**RuvB-like helicase (Ruvbl1), Cricetulus griseus**

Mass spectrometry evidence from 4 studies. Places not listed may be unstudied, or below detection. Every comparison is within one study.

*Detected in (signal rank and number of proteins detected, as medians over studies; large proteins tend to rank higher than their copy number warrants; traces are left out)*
CHO-K1GS cells — #250 of 4700 (1 study)
CHO-K1 cells — #470 of 4400 (3 studies, 290 to 540)

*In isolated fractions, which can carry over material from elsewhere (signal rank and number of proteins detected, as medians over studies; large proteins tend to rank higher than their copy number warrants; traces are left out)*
CHO cells, culture medium — #340 of 1400 (1 study)